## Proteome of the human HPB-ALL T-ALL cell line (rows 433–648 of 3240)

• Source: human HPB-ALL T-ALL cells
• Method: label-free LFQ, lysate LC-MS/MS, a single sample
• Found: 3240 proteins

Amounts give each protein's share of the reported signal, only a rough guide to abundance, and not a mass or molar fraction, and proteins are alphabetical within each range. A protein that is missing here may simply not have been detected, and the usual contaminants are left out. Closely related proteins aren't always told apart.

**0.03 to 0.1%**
• ABCE1 ATP-binding cassette sub-family E member 1
• ACAT2 Acetyl-CoA acetyltransferase, cytosolic
• ACO2 Aconitate hydratase, mitochondrial
• ACTR2 Actin-related protein 2
• ACTR3/ACTR3B/ACTR3C Actin-related protein 3
• ADAR Double-stranded RNA-specific adenosine deaminase
• AIP AH receptor-interacting protein
• AKR1B1/AKR1B15 Aldo-keto reductase family 1 member B1
• ANP32E Acidic leucine-rich nuclear phosphoprotein 32 family member E
• ANXA6 Annexin A6
• APEX1 DNA repair nuclease/redox regulator APEX1
• ATP5PD ATP synthase peripheral stalk subunit d, mitochondrial
• ATXN10 Ataxin-10
• BANF1 Barrier-to-autointegration factor
• BAZ1B Tyrosine-protein kinase BAZ1B
• CAPRIN1 Caprin-1
• CBX1 Chromobox protein homolog 1
• CDC37 Hsp90 co-chaperone Cdc37
• CDC5L Cell division cycle 5-like protein
• CHCHD2 Coiled-coil-helix-coiled-coil-helix domain-containing protein 2
• CKAP5 Cytoskeleton-associated protein 5
• CNDP2 Cytosolic non-specific dipeptidase
• DAZAP1 DAZ-associated protein 1
• DCK Deoxycytidine kinase
• DDX39A ATP-dependent RNA helicase DDX39A
• DKC1 H/ACA ribonucleoprotein complex subunit DKC1
• DOCK2 Dedicator of cytokinesis protein 2
• DPP3 Dipeptidyl peptidase 3
• EIF3D Eukaryotic translation initiation factor 3 subunit D
• EIF3F Eukaryotic translation initiation factor 3 subunit F
• EIF4G2 Eukaryotic translation initiation factor 4 gamma 2
• EIF4H Eukaryotic translation initiation factor 4H
• EIF6 Eukaryotic translation initiation factor 6
• EPB41L2 Band 4.1-like protein 2
• EZR Ezrin
• FDPS Farnesyl pyrophosphate synthase
• FH Fumarate hydratase, mitochondrial
• FKBP1A Peptidyl-prolyl cis-trans isomerase FKBP1A
• FLNB Filamin-B
• G6PD Glucose-6-phosphate 1-dehydrogenase
• GARS1 Glycine--tRNA ligase
• GMFG Glia maturation factor gamma
• GNB1/GNB3 Guanine nucleotide-binding protein G(I)/G(S)/G(T) subunit beta-1
• GSPT1 Eukaryotic peptide chain release factor GTP-binding subunit ERF3A
• GSR Glutathione reductase, mitochondrial
• H1-3 Histone H1.3
• H1-4/H1-1/H1-6 Histone H1.4
• HADH Hydroxyacyl-coenzyme A dehydrogenase, mitochondrial
• HAT1 Histone acetyltransferase type B catalytic subunit
• HCFC1 Host cell factor 1
• HLA-A HLA class I histocompatibility antigen, A alpha chain
• HMGCS1/HMGCS2 Hydroxymethylglutaryl-CoA synthase, cytoplasmic
• HNRNPAB Heterogeneous nuclear ribonucleoprotein A/B
• HSD17B10 3-hydroxyacyl-CoA dehydrogenase type-2
• HUWE1 E3 ubiquitin-protein ligase HUWE1
• KHDRBS1/KHDRBS2 KH domain-containing, RNA-binding, signal transduction-associated protein 1
• KIF5B Kinesin-1 heavy chain
• LMAN1 Protein ERGIC-53
• MAGOHB Protein mago nashi homolog 2
• MARS1 Methionine--tRNA ligase, cytoplasmic
• MPRIP Myosin phosphatase Rho-interacting protein
• MZB1 Marginal zone B- and B1-cell-specific protein
• NARS1 Asparagine--tRNA ligase, cytoplasmic
• NCAPD2 Condensin complex subunit 1
• NOP58 Nucleolar protein 58
• NPEPPS/NPEPPSL1 Puromycin-sensitive aminopeptidase
• NUDT21 Cleavage and polyadenylation specificity factor subunit 5
• NUDT5 ADP-sugar pyrophosphatase
• OLA1 Obg-like ATPase 1
• PABPN1/BCL2L2/PABPN1L Polyadenylate-binding protein 2
• PAFAH1B3 Platelet-activating factor acetylhydrolase IB subunit alpha1
• PDS5A Sister chromatid cohesion protein PDS5 homolog A
• PFAS Phosphoribosylformylglycinamidine synthase
• PGLS 6-phosphogluconolactonase
• PNP Purine nucleoside phosphorylase
• POR NADPH--cytochrome P450 reductase
• PPM1G Protein phosphatase 1G
• PSMA3 Proteasome subunit alpha type-3
• PSMB2 Proteasome subunit beta type-2
• PSMB8 Proteasome subunit beta type-8
• PSMC2 26S proteasome regulatory subunit 7
• PSMC5 26S proteasome regulatory subunit 8
• PSMD1 26S proteasome non-ATPase regulatory subunit 1
• PSMD13 26S proteasome non-ATPase regulatory subunit 13
• PSME2 Proteasome activator complex subunit 2
• RAB1B/RAB1C Ras-related protein Rab-1B
• RANBP2/RGPD5/RGPD4 E3 SUMO-protein ligase RanBP2
• RBM8A RNA-binding protein 8A
• RHOA/RHOB Transforming protein RhoA
• RPA1 Replication protein A 70 kDa DNA-binding subunit
• RPL13A/RPL13AP3 Large ribosomal subunit protein uL13
• RPL35 Large ribosomal subunit protein uL29
• RPL35A Large ribosomal subunit protein eL33
• RPL36 Large ribosomal subunit protein eL36
• RPN2 Dolichyl-diphosphooligosaccharide--protein glycosyltransferase subunit 2
• RPS10/RPS10P5 Small ribosomal subunit protein eS10
• RPS20 Small ribosomal subunit protein uS10
• RPS24 Small ribosomal subunit protein eS24
• RPS7 Small ribosomal subunit protein eS7
• RTCB RNA-splicing ligase RtcB homolog
• SARNP SAP domain-containing ribonucleoprotein
• SARS1 Serine--tRNA ligase, cytoplasmic
• SATB1/SATB2 DNA-binding protein SATB1
• SEPTIN11 Septin-11
• SF3A3 Splicing factor 3A subunit 3
• SMARCA4 SWI/SNF-related matrix-associated actin-dependent regulator of chromatin subfamily A member 4
• SMARCC1 SWI/SNF complex subunit SMARCC1
• SMC4 Structural maintenance of chromosomes protein 4
• SRI Sorcin
• SRP14 Signal recognition particle 14 kDa protein
• SRRM2 Serine/arginine repetitive matrix protein 2
• SRRT Serrate RNA effector molecule homolog
• STRAP Serine-threonine kinase receptor-associated protein
• TCEA1 Transcription elongation factor A protein 1
• TMSB10 Thymosin beta-10
• TPP2 Tripeptidyl-peptidase 2
• TRA2B Transformer-2 protein homolog beta
• TXNL1 Thioredoxin-like protein 1
• U2AF1/U2AF1L4 Splicing factor U2AF 35 kDa subunit
• UBE2V1 Ubiquitin-conjugating enzyme E2 variant 1
• UHRF1 E3 ubiquitin-protein ligase UHRF1
• VDAC3 Non-selective voltage-gated ion channel VDAC3

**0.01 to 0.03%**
• AARS1 Alanine--tRNA ligase, cytoplasmic
• ABCF1 ATP-binding cassette sub-family F member 1
• ACIN1 Apoptotic chromatin condensation inducer in the nucleus
• ADSS2/ADSS1 Adenylosuccinate synthetase isozyme 2
• AHSA1 Activator of 90 kDa heat shock protein ATPase homolog 1
• AK2 Adenylate kinase 2, mitochondrial
• ALDH9A1 4-trimethylaminobutyraldehyde dehydrogenase
• API5 Apoptosis inhibitor 5
• ARHGEF1 Rho guanine nucleotide exchange factor 1
• ATP5F1C ATP synthase F(1) complex subunit gamma, mitochondrial
• ATXN2L Ataxin-2-like protein
• BTF3 Transcription factor BTF3
• COPB1 Coatomer subunit beta
• CORO1C/CORO6 Coronin-1C
• COX4I1 Cytochrome c oxidase subunit 4 isoform 1, mitochondrial
• CPSF6 Cleavage and polyadenylation specificity factor subunit 6
• CSNK2A1/CSNK2A3 Casein kinase II subunit alpha
• DBN1 Drebrin
• DDX18 ATP-dependent RNA helicase DDX18
• DECR1 2,4-dienoyl-CoA reductase [(3E)-enoyl-CoA-producing], mitochondrial
• DYNLL2 Dynein light chain 2, cytoplasmic
• EIF2S2 Eukaryotic translation initiation factor 2 subunit 2
• EIF3G Eukaryotic translation initiation factor 3 subunit G
• EIF3M Eukaryotic translation initiation factor 3 subunit M
• FARSB Phenylalanine--tRNA ligase beta subunit
• FKBP3 Peptidyl-prolyl cis-trans isomerase FKBP3
• FKBP5 Peptidyl-prolyl cis-trans isomerase FKBP5
• GCN1 Stalled ribosome sensor GCN1
• GFPT1 Glutamine--fructose-6-phosphate aminotransferase [isomerizing] 1
• GLOD4 Glyoxalase domain-containing protein 4
• GNAI2 Guanine nucleotide-binding protein G(i) subunit alpha-2
• GSTO1 Glutathione S-transferase omega-1
• H1-10 Histone H1.10
• HADHA Trifunctional enzyme subunit alpha, mitochondrial
• HMGB3 High mobility group protein B3
• HPRT1 Hypoxanthine-guanine phosphoribosyltransferase
• IGF2R Cation-independent mannose-6-phosphate receptor
• IPO7 Importin-7
• KANK4 KN motif and ankyrin repeat domain-containing protein 4
• LCK Tyrosine-protein kinase Lck
• LONP1 Lon protease homolog, mitochondrial
• MAT2B Methionine adenosyltransferase 2 subunit beta
• ME2 NAD-dependent malic enzyme, mitochondrial
• METAP2 Methionine aminopeptidase 2
• MTPN Myotrophin
• NAA15 N-alpha-acetyltransferase 15, NatA auxiliary subunit
• NSUN2 RNA cytosine C(5)-methyltransferase NSUN2
• NUP210 Nuclear pore membrane glycoprotein 210
• PAFAH1B1 Platelet-activating factor acetylhydrolase IB subunit beta
• PDCD5 Programmed cell death protein 5
• PITPNB Phosphatidylinositol transfer protein beta isoform
• PSMB6 Proteasome subunit beta type-6
• PSMC1 26S proteasome regulatory subunit 4
• PSMC3 26S proteasome regulatory subunit 6A
• PSMC4 26S proteasome regulatory subunit 6B
• PSMC6 26S proteasome regulatory subunit 10B
• PSMD11 26S proteasome non-ATPase regulatory subunit 11
• PSME3 Proteasome activator complex subunit 3
• RAD23B UV excision repair protein RAD23 homolog B
• RANGAP1 Ran GTPase-activating protein 1
• RECQL ATP-dependent DNA helicase Q1
• RPL19 Large ribosomal subunit protein eL19
• RPL27A Large ribosomal subunit protein uL15
• RPL29 Large ribosomal subunit protein eL29
• RPL32 Large ribosomal subunit protein eL32
• RPL34 Large ribosomal subunit protein eL34
• RPL37A/RPL37AP8 Large ribosomal subunit protein eL43
• RPL38 Large ribosomal subunit protein eL38
• RPS17 Small ribosomal subunit protein eS17
• RPS21 Small ribosomal subunit protein eS21
• S100A11 Protein S100-A11
• SALL2 Sal-like protein 2
• SART3 Spliceosome associated factor 3, U4/U6 recycling protein
• SDHA Succinate dehydrogenase [ubiquinone] flavoprotein subunit, mitochondrial
• SF1 Splicing factor 1
• SLC25A6 ADP/ATP translocase 3
• SMU1 WD40 repeat-containing protein SMU1
• SNRPA1 U2 small nuclear ribonucleoprotein A'
• SNRPD1 Small nuclear ribonucleoprotein Sm D1
• SORD Sorbitol dehydrogenase
• SRSF9 Serine/arginine-rich splicing factor 9
• THRAP3 Thyroid hormone receptor-associated protein 3
• TUBA1A/TUBA3E Tubulin alpha-1A chain
• TUBA1C Tubulin alpha-1C chain
• TXNRD1 Thioredoxin reductase 1, cytoplasmic
• TYMS Thymidylate synthase
• UBA6 Ubiquitin-like modifier-activating enzyme 6
• UBAP2L Ubiquitin-associated protein 2-like
• UGP2 UTP--glucose-1-phosphate uridylyltransferase
• UQCRC1 Cytochrome b-c1 complex subunit 1, mitochondrial
• USP5 Ubiquitin carboxyl-terminal hydrolase 5
• VAT1 Synaptic vesicle membrane protein VAT-1 homolog
• VRK1 Serine/threonine-protein kinase VRK1
• ZAP70 Tyrosine-protein kinase ZAP-70